CHLRE_01g011000v5 (Uncharacterized protein), Chlamydomonas reinhardtii

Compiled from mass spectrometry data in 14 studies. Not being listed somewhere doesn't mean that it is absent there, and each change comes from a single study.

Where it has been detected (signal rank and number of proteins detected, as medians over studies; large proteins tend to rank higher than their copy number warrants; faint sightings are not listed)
cultured cells [rank 150 of 2600 (11 studies, middle half 120 to 180)]

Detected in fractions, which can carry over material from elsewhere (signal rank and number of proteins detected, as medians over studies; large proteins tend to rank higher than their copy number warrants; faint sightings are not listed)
cultured cells, thylakoids [rank 170 of 2200 (1 study)]
cultured cells, membranes [rank 220 of 1800 (1 study)]
culture medium [rank 130 of 450 (1 study)]

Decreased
very low CO2 (24 h) vs high CO2, in wild type [Chlamydomonas reinhardtii CC-4349 cells grown photoautotrophically]: 1.6× (n=6)